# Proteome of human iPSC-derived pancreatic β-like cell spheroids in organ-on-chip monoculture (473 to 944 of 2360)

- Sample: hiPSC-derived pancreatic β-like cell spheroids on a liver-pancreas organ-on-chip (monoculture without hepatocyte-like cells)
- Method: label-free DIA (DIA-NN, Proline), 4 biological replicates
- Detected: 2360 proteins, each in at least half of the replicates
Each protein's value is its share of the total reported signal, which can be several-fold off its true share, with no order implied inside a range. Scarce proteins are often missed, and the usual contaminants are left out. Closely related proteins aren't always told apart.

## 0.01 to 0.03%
- A1CF APOBEC1 complementation factor
- AACS Acetoacetyl-CoA synthetase
- ABCB6 ATP-binding cassette sub-family B member 6
- ABCD3 ATP-binding cassette sub-family D member 3
- ABHD10 Palmitoyl-protein thioesterase ABHD10, mitochondrial
- ACAA1 3-ketoacyl-CoA thiolase, peroxisomal
- ACAA2 3-ketoacyl-CoA thiolase, mitochondrial
- ACADM Medium-chain specific acyl-CoA dehydrogenase, mitochondrial
- ACAT1 Acetyl-CoA acetyltransferase, mitochondrial
- ACP1 Low molecular weight phosphotyrosine protein phosphatase
- ACP2 Lysosomal acid phosphatase
- ACSL1 Long-chain-fatty-acid--CoA ligase 1
- ADAMTS13 A disintegrin and metalloproteinase with thrombospondin motifs 13
- ADK Adenosine kinase
- AFG3L2 Mitochondrial inner membrane m-AAA protease component AFG3L2
- AGR2 Anterior gradient protein 2 homolog
- AHNAK Neuroblast differentiation-associated protein AHNAK
- AHSA1 Activator of 90 kDa heat shock protein ATPase homolog 1
- AK2 Adenylate kinase 2, mitochondrial
- AK3 GTP:AMP phosphotransferase AK3, mitochondrial
- AKR1C1 Aldo-keto reductase family 1 member C1
- AKR1C2 Aldo-keto reductase family 1 member C2
- AKR7A2 Aflatoxin B1 aldehyde reductase member 2
- ALCAM CD166 antigen
- ALDOC Fructose-bisphosphate aldolase C
- AMPD2 AMP deaminase 2
- ANP32B Acidic leucine-rich nuclear phosphoprotein 32 family member B
- ANXA1 Annexin A1
- AP1G1 AP-1 complex subunit gamma-1
- AP2A1 AP-2 complex subunit alpha-1
- AP2A2 AP-2 complex subunit alpha-2
- APEX1 DNA repair nuclease/redox regulator APEX1
- ARL6IP5 PRA1 family protein 3
- ARPC1B Actin-related protein 2/3 complex subunit 1B
- ATIC Bifunctional purine biosynthesis protein ATIC
- ATP1A1 Sodium/potassium-transporting ATPase subunit alpha-1
- ATP2B1 Plasma membrane calcium-transporting ATPase 1
- ATP5IF1 ATPase inhibitor, mitochondrial
- ATP5PD ATP synthase peripheral stalk subunit d, mitochondrial
- ATP6AP1 V-type proton ATPase subunit S1
- ATP6AP2 Renin receptor
- ATP6V1C1 V-type proton ATPase subunit C 1
- ATP6V1D V-type proton ATPase subunit D
- ATP6V1G1 V-type proton ATPase subunit G 1
- AURKAIP1 Small ribosomal subunit protein mS38
- B4GAT1 Beta-1,4-glucuronyltransferase 1
- BLMH Bleomycin hydrolase
- BTF3L4 Transcription factor BTF3 homolog 4
- BZW1 eIF5-mimic protein 2
- CACYBP Calcyclin-binding protein
- CALU Calumenin
- CAPN2 Calpain-2 catalytic subunit
- CAPNS1 Calpain small subunit 1
- CARHSP1 Calcium-regulated heat-stable protein 1
- CDH1 Cadherin-1
- CDH11 Cadherin-11
- CDH2 Cadherin-2
- CFC1 Cryptic protein
- CHCHD3 MICOS complex subunit MIC19
- CIRBP Cold-inducible RNA-binding protein
- CISD1 CDGSH iron-sulfur domain-containing protein 1
- CLEC11A C-type lectin domain family 11 member A
- CLTA Clathrin light chain A
- CMAS N-acylneuraminate cytidylyltransferase
- CNPY2 Protein canopy homolog 2
- COL11A1 Collagen alpha-1(XI) chain
- COL6A3 Collagen alpha-3(VI) chain
- COPE Coatomer subunit epsilon
- CORO1A Coronin-1A
- CORO1B Coronin-1B
- COX5A Cytochrome c oxidase subunit 5A, mitochondrial
- COX5B Cytochrome c oxidase subunit 5B, mitochondrial
- CPD Carboxypeptidase D
- CPNE1 Copine-1
- CPNE3 Copine-3
- CRYZ Quinone oxidoreductase
- CST3 Cystatin-C
- CTNNA1 Catenin alpha-1
- CTSC Dipeptidyl peptidase 1
- CTSZ Cathepsin Z
- CUL4B Cullin-4B
- CYB5A Cytochrome b5
- CYC1 Cytochrome c1, heme protein, mitochondrial
- CYCS Cytochrome c
- DAG1 Dystroglycan 1
- DBI Acyl-CoA-binding protein
- DBN1 Drebrin
- DDAH1 N(G),N(G)-dimethylarginine dimethylaminohydrolase 1
- DDAH2 Putative hydrolase DDAH2
- DHCR7 7-dehydrocholesterol reductase
- DHRS7 Dehydrogenase/reductase SDR family member 7
- DHX15 ATP-dependent RNA helicase DHX15
- DIABLO Diablo IAP-binding mitochondrial protein
- DLAT Dihydrolipoyllysine-residue acetyltransferase component of pyruvate dehydrogenase complex, mitochondrial
- DNAJA1 DnaJ homolog subfamily A member 1
- DNAJB11 DnaJ homolog subfamily B member 11
- DNAJC3 DnaJ homolog subfamily C member 3
- DNM2 Dynamin-2
- DPYS Dihydropyrimidinase
- DPYSL3 Dihydropyrimidinase-related protein 3
- DYNC1LI2 Cytoplasmic dynein 1 light intermediate chain 2
- ECH1 Delta(3,5)-Delta(2,4)-dienoyl-CoA isomerase, mitochondrial
- ECHS1 Enoyl-CoA hydratase, mitochondrial
- ECI2 Enoyl-CoA delta isomerase 2
- EEF1D Elongation factor 1-delta
- EFEMP1 EGF-containing fibulin-like extracellular matrix protein 1
- EIF2AK2 Interferon-induced, double-stranded RNA-activated protein kinase
- EIF2S1 Eukaryotic translation initiation factor 2 subunit 1
- EIF2S3 Eukaryotic translation initiation factor 2 subunit 3
- EIF3A Eukaryotic translation initiation factor 3 subunit A
- EIF3B Eukaryotic translation initiation factor 3 subunit B
- EIF3C Eukaryotic translation initiation factor 3 subunit C
- EIF3I Eukaryotic translation initiation factor 3 subunit I
- EIF4B Eukaryotic translation initiation factor 4B
- EIF4G1 Eukaryotic translation initiation factor 4 gamma 1
- EIF4H Eukaryotic translation initiation factor 4H
- ELAVL1 ELAV-like protein 1
- EMC1 ER membrane protein complex subunit 1
- EML2 Echinoderm microtubule-associated protein-like 2
- EPCAM Epithelial cell adhesion molecule
- ESD S-formylglutathione hydrolase
- ESYT1 Extended synaptotagmin-1
- EWSR1 RNA-binding protein EWS
- FABP1 Fatty acid-binding protein, liver
- FABP5 Fatty acid-binding protein 5
- FARSA Phenylalanine--tRNA ligase alpha subunit
- FBL rRNA 2'-O-methyltransferase fibrillarin
- FDFT1 Squalene synthase
- FDPS Farnesyl pyrophosphate synthase
- FEN1 Flap endonuclease 1
- FKBP5 Peptidyl-prolyl cis-trans isomerase FKBP5
- FLII Protein flightless-1 homolog
- FLT4 Vascular endothelial growth factor receptor 3
- FSCN1 Fascin
- FUBP3 Far upstream element-binding protein 3
- FUCA1 Tissue alpha-L-fucosidase
- G3BP1 Ras GTPase-activating protein-binding protein 1
- G3BP2 Ras GTPase-activating protein-binding protein 2
- GATD3B Putative glutamine amidotransferase-like class 1 domain-containing protein 3B, mitochondrial
- GBA1 Lysosomal acid glucosylceramidase
- GCN1 Stalled ribosome sensor GCN1
- GLG1 Golgi apparatus protein 1
- GLO1 Lactoylglutathione lyase
- GLOD4 Glyoxalase domain-containing protein 4
- GLS Glutaminase kidney isoform, mitochondrial
- GNPDA1 Glucosamine-6-phosphate deaminase 1
- GNS N-acetylglucosamine-6-sulfatase
- GOLM1 Golgi membrane protein 1
- GPD2 Glycerol-3-phosphate dehydrogenase, mitochondrial
- GPX3 Glutathione peroxidase 3
- GRB2 Growth factor receptor-bound protein 2
- GSPT1 Eukaryotic peptide chain release factor GTP-binding subunit ERF3A
- GSPT2 Eukaryotic peptide chain release factor GTP-binding subunit ERF3B
- GSS Glutathione synthetase
- GSTK1 Glutathione S-transferase kappa 1
- GSTO1 Glutathione S-transferase omega-1
- H1-10 Histone H1.10
- HADH Hydroxyacyl-coenzyme A dehydrogenase, mitochondrial
- HAGH Hydroxyacylglutathione hydrolase, mitochondrial
- HDGF Hepatoma-derived growth factor
- HDLBP Vigilin
- HEBP1 Heme-binding protein 1
- HEXA Beta-hexosaminidase subunit alpha
- HINT3 Adenosine 5'-monophosphoramidase HINT3
- HIP1R Huntingtin-interacting protein 1-related protein
- HK1 Hexokinase-1
- HLA-A HLA class I histocompatibility antigen, A alpha chain
- HM13 Signal peptide peptidase
- HMGB3 High mobility group protein B3
- HMGCS1 Hydroxymethylglutaryl-CoA synthase, cytoplasmic
- HNRNPA0 Heterogeneous nuclear ribonucleoprotein A0
- HNRNPAB Heterogeneous nuclear ribonucleoprotein A/B
- HNRNPUL1 Heterogeneous nuclear ribonucleoprotein U-like protein 1
- HNRNPUL2 Heterogeneous nuclear ribonucleoprotein U-like protein 2
- HP1BP3 Heterochromatin protein 1-binding protein 3
- HSD17B10 3-hydroxyacyl-CoA dehydrogenase type-2
- HSDL2 Hydroxysteroid dehydrogenase-like protein 2
- HSPG2 Basement membrane-specific heparan sulfate proteoglycan core protein
- HSPH1 Heat shock protein 105 kDa
- HTATSF1 17S U2 SnRNP complex component HTATSF1
- HUWE1 E3 ubiquitin-protein ligase HUWE1
- IARS1 Isoleucine--tRNA ligase, cytoplasmic
- IDI1 Isopentenyl-diphosphate Delta-isomerase 1
- IGF2BP2 Insulin-like growth factor 2 mRNA-binding protein 2
- IGFALS Insulin-like growth factor-binding protein complex acid labile subunit
- IGFBP5 Insulin-like growth factor-binding protein 5
- IGFBPL1 Insulin-like growth factor-binding protein-like 1
- IL1RAP Interleukin-1 receptor accessory protein
- IMPA1 Inositol monophosphatase 1
- IMPDH2 Inosine-5'-monophosphate dehydrogenase 2
- IPO5 Importin-5
- IST1 IST1 homolog
- ISYNA1 Inositol-3-phosphate synthase 1
- ITGB1 Integrin beta-1
- KIF5C Kinesin heavy chain isoform 5C
- KLC1 Kinesin light chain 1
- LAMB1 Laminin subunit beta-1
- LAMP1 Lysosome-associated membrane glycoprotein 1
- LAMP2 Lysosome-associated membrane glycoprotein 2
- LAP3 Cytosol aminopeptidase
- LARS1 Leucine--tRNA ligase, cytoplasmic
- LCAT Phosphatidylcholine-sterol acyltransferase
- LETM1 Mitochondrial proton/calcium exchanger protein
- LONP1 Lon protease homolog, mitochondrial
- LRP1 Prolow-density lipoprotein receptor-related protein 1
- LRRC59 Leucine-rich repeat-containing protein 59
- LRRFIP1 Leucine-rich repeat flightless-interacting protein 1
- LTA4H Leukotriene A-4 hydrolase
- MAN2B1 Lysosomal alpha-mannosidase
- MAP2 Microtubule-associated protein 2
- MAPRE3 Microtubule-associated protein RP/EB family member 3
- MMUT Methylmalonyl-CoA mutase, mitochondrial
- MOV10 Helicase MOV-10
- MTCH2 Mitochondrial carrier homolog 2
- MVD Diphosphomevalonate decarboxylase
- MYDGF Myeloid-derived growth factor
- MYH14 Myosin-14
- MYL6B Myosin light chain 6B
- MYO1B Unconventional myosin-Ib
- MYO6 Unconventional myosin-VI
- NAGK N-acetyl-D-glucosamine kinase
- NAMPT Nicotinamide phosphoribosyltransferase
- NANS N-acetylneuraminate-9-phosphate synthase
- NAP1L4 Nucleosome assembly protein 1-like 4
- NAPA Alpha-soluble NSF attachment protein
- NAXE NAD(P)H-hydrate epimerase
- NCLN BOS complex subunit NCLN
- NDUFA9 NADH dehydrogenase [ubiquinone] 1 alpha subcomplex subunit 9, mitochondrial
- NDUFB10 NADH dehydrogenase [ubiquinone] 1 beta subcomplex subunit 10
- NDUFS2 NADH dehydrogenase [ubiquinone] iron-sulfur protein 2, mitochondrial
- NDUFS3 NADH dehydrogenase [ubiquinone] iron-sulfur protein 3, mitochondrial
- NDUFV1 NADH dehydrogenase [ubiquinone] flavoprotein 1, mitochondrial
- NEU1 Sialidase-1
- NHERF1 Na(+)/H(+) exchange regulatory cofactor NHE-RF1
- NIPSNAP2 Protein NipSnap homolog 2
- NIPSNAP3A Protein NipSnap homolog 3A
- NOMO1 BOS complex subunit NOMO1
- NOMO3 BOS complex subunit NOMO3
- NPC2 NPC intracellular cholesterol transporter 2
- NSDHL Sterol-4-alpha-carboxylate 3-dehydrogenase, decarboxylating
- NSFL1C NSFL1 cofactor p47
- NUDT5 ADP-sugar pyrophosphatase
- OAT Ornithine aminotransferase, mitochondrial
- OCIAD1 OCIA domain-containing protein 1
- OCIAD2 OCIA domain-containing protein 2
- OGDHL 2-oxoglutarate dehydrogenase-like, mitochondrial
- OXSR1 Serine/threonine-protein kinase OSR1
- PAFAH1B3 Platelet-activating factor acetylhydrolase IB subunit alpha1
- PAICS Bifunctional phosphoribosylaminoimidazole carboxylase/phosphoribosylaminoimidazole succinocarboxamide synthetase
- PAM Peptidyl-glycine alpha-amidating monooxygenase
- PBXIP1 Pre-B-cell leukemia transcription factor-interacting protein 1
- PCMT1 Protein-L-isoaspartate(D-aspartate) O-methyltransferase
- PCYOX1 Prenylcysteine oxidase 1
- PDAP1 28 kDa heat- and acid-stable phosphoprotein
- PDHB Pyruvate dehydrogenase E1 component subunit beta, mitochondrial
- PFKL ATP-dependent 6-phosphofructokinase, liver type
- PFKP ATP-dependent 6-phosphofructokinase, platelet type
- PGAM5 Serine/threonine-protein phosphatase PGAM5, mitochondrial
- PGM1 Phosphoglucomutase-1
- PGRMC2 Membrane-associated progesterone receptor component 2
- PHGDH D-3-phosphoglycerate dehydrogenase
- PHPT1 14 kDa phosphohistidine phosphatase
- PIP4K2C Phosphatidylinositol 5-phosphate 4-kinase type-2 gamma
- PITPNA Phosphatidylinositol transfer protein alpha isoform
- PLAA Phospholipase A-2-activating protein
- PLBD2 Putative phospholipase B-like 2
- PLEC Plectin
- PLS1 Plastin-1
- PLTP Phospholipid transfer protein
- PPA2 Inorganic pyrophosphatase 2, mitochondrial
- PPID Peptidyl-prolyl cis-trans isomerase D
- PPIE Peptidyl-prolyl cis-trans isomerase E
- PPP2R1B Serine/threonine-protein phosphatase 2A 65 kDa regulatory subunit A beta isoform
- PRDX5 Peroxiredoxin-5, mitochondrial
- PREP Prolyl endopeptidase
- PRG4 Proteoglycan 4
- PRMT1 Protein arginine N-methyltransferase 1
- PRPF19 Pre-mRNA-processing factor 19
- PRPF8 Pre-mRNA-processing-splicing factor 8
- PSMB1 Proteasome subunit beta type-1
- PSMB6 Proteasome subunit beta type-6
- PSMB7 Proteasome subunit beta type-7
- PSMC3 26S proteasome regulatory subunit 6A
- PSMC6 26S proteasome regulatory subunit 10B
- PSMD12 26S proteasome non-ATPase regulatory subunit 12
- PSMD13 26S proteasome non-ATPase regulatory subunit 13
- PSMD14 26S proteasome non-ATPase regulatory subunit 14
- PSMD5 26S proteasome non-ATPase regulatory subunit 5
- PSMD8 26S proteasome non-ATPase regulatory subunit 8
- PSME2 Proteasome activator complex subunit 2
- PSPC1 Paraspeckle component 1
- PTBP3 Polypyrimidine tract-binding protein 3
- PTPA Serine/threonine-protein phosphatase 2A activator
- PTPN11 Tyrosine-protein phosphatase non-receptor type 11
- PTPRN2 Receptor-type tyrosine-protein phosphatase N2
- PYGL Glycogen phosphorylase, liver form
- QARS1 Glutamine--tRNA ligase
- QSOX1 Sulfhydryl oxidase 1
- RAB5A Ras-related protein Rab-5A
- RAB5B Ras-related protein Rab-5B
- RAB5C Ras-related protein Rab-5C
- RALY RNA-binding protein Raly
- RBM14 RNA-binding protein 14
- RBM4 RNA-binding protein 4
- REEP5 Receptor expression-enhancing protein 5
- RNPEP Aminopeptidase B
- RO60 RNA-binding protein RO60
- RPL21 Large ribosomal subunit protein eL21
- RPL22 Large ribosomal subunit protein eL22
- RPL28 Large ribosomal subunit protein eL28
- RPL34 Large ribosomal subunit protein eL34
- RPL36AL Ribosomal protein eL42-like
- RPS14 Small ribosomal subunit protein uS11
- RPS17 Small ribosomal subunit protein eS17
- RPS6KA1 Ribosomal protein S6 kinase alpha-1
- RPS6KA3 Ribosomal protein S6 kinase alpha-3
- RUVBL1 RuvB-like 1
- RUVBL2 RuvB-like 2
- S100A9 Protein S100-A9
- SAMM50 Sorting and assembly machinery component 50 homolog
- SAP18 Histone deacetylase complex subunit SAP18
- SCCPDH Saccharopine dehydrogenase-like oxidoreductase
- SCRN1 Secernin-1
- SEC23B Protein transport protein Sec23B
- SEC24C Protein transport protein Sec24C
- SEC24D Protein transport protein Sec24D
- SEC61B Protein transport protein Sec61 subunit beta
- SELENBP1 Methanethiol oxidase
- SEPTIN2 Septin-2
- SERPINB1 Leukocyte elastase inhibitor
- SERPINB6 Serpin B6
- SERPINB9 Serpin B9
- SERPINI1 Neuroserpin
- SF3A1 Splicing factor 3A subunit 1
- SF3B1 Splicing factor 3B subunit 1
- SF3B2 Splicing factor 3B subunit 2
- SFXN1 Sideroflexin-1
- SH3BGRL Adapter SH3BGRL
- SHMT2 Serine hydroxymethyltransferase, mitochondrial
- SKIC8 Superkiller complex protein 8
- SNRNP200 U5 small nuclear ribonucleoprotein 200 kDa helicase
- SNRPA U1 small nuclear ribonucleoprotein A
- SNRPD3 Small nuclear ribonucleoprotein Sm D3
- SNX1 Sorting nexin-1
- SNX2 Sorting nexin-2
- SNX6 Sorting nexin-6
- SPCS2 Signal peptidase complex subunit 2
- SRP14 Signal recognition particle 14 kDa protein
- SRP68 Signal recognition particle subunit SRP68
- SRP72 Signal recognition particle subunit SRP72
- SSBP1 Single-stranded DNA-binding protein, mitochondrial
- SSR4 Translocon-associated protein subunit delta
- STAT1 Signal transducer and activator of transcription 1-alpha/beta
- STOML2 Stomatin-like protein 2, mitochondrial
- STT3A Dolichyl-diphosphooligosaccharide--protein glycosyltransferase subunit STT3A
- STX1A Syntaxin-1A
- STX3 Syntaxin-3
- SUB1 Activated RNA polymerase II transcriptional coactivator p15
- SUCLG1 Succinate--CoA ligase [ADP/GDP-forming] subunit alpha, mitochondrial
- SUMF2 Inactive C-alpha-formylglycine-generating enzyme 2
- TAF15 TATA-binding protein-associated factor 2N
- TARDBP TAR DNA-binding protein 43
- TBCB Tubulin-folding cofactor B
- TECR Very-long-chain enoyl-CoA reductase
- THYN1 Thymocyte nuclear protein 1
- TIMM44 Mitochondrial import inner membrane translocase subunit TIM44
- TM9SF3 Transmembrane 9 superfamily member 3
- TMED2 Transmembrane emp24 domain-containing protein 2
- TMED7 Transmembrane emp24 domain-containing protein 7
- TMOD2 Tropomodulin-2
- TOLLIP Toll-interacting protein
- TOMM34 Mitochondrial import receptor subunit TOM34
- TPD52 Tumor protein D52
- TPD52L2 Tumor protein D54
- TRIM28 Transcription intermediary factor 1-beta
- TXNDC12 Thioredoxin domain-containing protein 12
- U2AF2 Splicing factor U2AF 65 kDa subunit
- UGGT1 UDP-glucose:glycoprotein glucosyltransferase 1
- UGP2 UTP--glucose-1-phosphate uridylyltransferase
- UNC45A Protein unc-45 homolog A
- UQCRC1 Cytochrome b-c1 complex subunit 1, mitochondrial
- UQCRC2 Cytochrome b-c1 complex subunit 2, mitochondrial
- UQCRFS1 Cytochrome b-c1 complex subunit Rieske, mitochondrial
- USP14 Ubiquitin carboxyl-terminal hydrolase 14
- USP9X Ubiquitin carboxyl-terminal hydrolase 9X
- VASN Vasorin
- VASP Vasodilator-stimulated phosphoprotein
- VBP1 Prefoldin subunit 3
- VPS35 Vacuolar protein sorting-associated protein 35
- VWA5B2 von Willebrand factor A domain-containing protein 5B2
- WARS1 Tryptophan--tRNA ligase, cytoplasmic
- XPO1 Exportin-1
- YBX3 Y-box-binding protein 3
- ZMPSTE24 CAAX prenyl protease 1 homolog

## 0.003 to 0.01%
- ALDOB Fructose-bisphosphate aldolase B
- AP1M2 AP-1 complex subunit mu-2
- ATP5PO ATP synthase peripheral stalk subunit OSCP, mitochondrial
- BCAT2 Branched-chain-amino-acid aminotransferase, mitochondrial
- BLVRB Flavin reductase (NADPH)
- BPNT1 3'(2'),5'-bisphosphate nucleotidase 1
- CCAR2 Cell cycle and apoptosis regulator protein 2
- CDS2 Phosphatidate cytidylyltransferase 2
- CHID1 Chitinase domain-containing protein 1
- CILP2 Cartilage intermediate layer protein 2
- CLPTM1 Putative lipid scramblase CLPTM1
- CNP 2',3'-cyclic-nucleotide 3'-phosphodiesterase
- COL12A1 Collagen alpha-1(XII) chain
- CORO1C Coronin-1C
- CPT2 Carnitine O-palmitoyltransferase 2, mitochondrial
- CSDE1 Cold shock domain-containing protein E1
- CSTB Cystatin-B
- DNM3 Dynamin-3
- DPP7 Dipeptidyl peptidase 2
- EIF2S2 Eukaryotic translation initiation factor 2 subunit 2
- EIF3H Eukaryotic translation initiation factor 3 subunit H
- EPPK1 Epiplakin
- F11R Junctional adhesion molecule A
- F13A1 Coagulation factor XIII A chain
- FAM162A Protein FAM162A
- FAM3C Protein FAM3C
- GART Trifunctional purine biosynthetic protein adenosine-3
- GCLM Glutamate--cysteine ligase regulatory subunit
- GLA Alpha-galactosidase A
- HDGFL3 Hepatoma-derived growth factor-related protein 3
- HGD Homogentisate 1,2-dioxygenase
- INPP1 Inositol polyphosphate 1-phosphatase
- KARS1 Lysine--tRNA ligase
- LRPAP1 Alpha-2-macroglobulin receptor-associated protein
- LRRC47 Leucine-rich repeat-containing protein 47
- MAN1A1 Mannosyl-oligosaccharide 1,2-alpha-mannosidase IA
- MAT2A S-adenosylmethionine synthase isoform type-2
- ME1 NADP-dependent malic enzyme
- MGST3 Glutathione S-transferase 3, mitochondrial
- MTAP S-methyl-5'-thioadenosine phosphorylase
- MTHFD1 C-1-tetrahydrofolate synthase, cytoplasmic
- MYO1D Unconventional myosin-Id
- NDUFS1 NADH-ubiquinone oxidoreductase 75 kDa subunit, mitochondrial
- NDUFS8 NADH dehydrogenase [ubiquinone] iron-sulfur protein 8, mitochondrial
- NOP56 Nucleolar protein 56
- PCSK2 Neuroendocrine convertase 2
- PCYT2 Ethanolamine-phosphate cytidylyltransferase
- PDCD6 Programmed cell death protein 6
- PDE12 2',5'-phosphodiesterase 12
- PDXP Chronophin
- PLPBP Pyridoxal phosphate homeostasis protein
- PPT1 Palmitoyl-protein thioesterase 1
- PRPF6 Pre-mRNA-processing factor 6
- PRXL2A Peroxiredoxin-like 2A
- RANGAP1 Ran GTPase-activating protein 1
- RPL10 Large ribosomal subunit protein uL16
- RPS27L Ribosomal protein eS27-like
- SARNP SAP domain-containing ribonucleoprotein
- SBDS Ribosome maturation protein SBDS
- SCFD1 Sec1 family domain-containing protein 1
- SDHB Succinate dehydrogenase [ubiquinone] iron-sulfur subunit, mitochondrial
- SLC25A24 Mitochondrial adenyl nucleotide antiporter SLC25A24
- SLC7A5 Large neutral amino acids transporter small subunit 1
- SLIT3 Slit homolog 3 protein
- SNRPB2 U2 small nuclear ribonucleoprotein B''
- SRRT Serrate RNA effector molecule homolog
- SRSF6 Serine/arginine-rich splicing factor 6
- TCEAL3 Transcription elongation factor A protein-like 3
- TCEAL5 Transcription elongation factor A protein-like 5
- TFRC Transferrin receptor protein 1
- TMX1 Thioredoxin-related transmembrane protein 1
- TOMM70 Mitochondrial import receptor subunit TOM70
- UBA2 SUMO-activating enzyme subunit 2
- VPS29 Vacuolar protein sorting-associated protein 29
- VPS4A Vacuolar protein sorting-associated protein 4A
- VPS4B Vacuolar protein sorting-associated protein 4B
- XPNPEP1 Xaa-Pro aminopeptidase 1
- YKT6 Synaptobrevin homolog YKT6